Zea mays ZEAMMB73_Zm00001d038776 Putative mitochondrial-processing peptidase subunit alpha-2 chloroplastic/mitochondrial [A0A1D6MAI5]

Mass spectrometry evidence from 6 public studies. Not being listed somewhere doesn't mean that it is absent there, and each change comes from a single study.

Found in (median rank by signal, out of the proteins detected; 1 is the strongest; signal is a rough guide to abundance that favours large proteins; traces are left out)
root (Zea mays with Herbaspirillum seropedicae); no. 400 of 1000 (1 study)
root; no. 480 of 990 (3 studies, 220 to 630)
leaf; no. 1100 of 1700 (1 study)

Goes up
PEG osmotic stress vs control in tolerant line, in leaves of popcorn maize seedlings of the osmotic-tolerant inbred line 1824-2: quantified only in Tolerant PEG (n=3)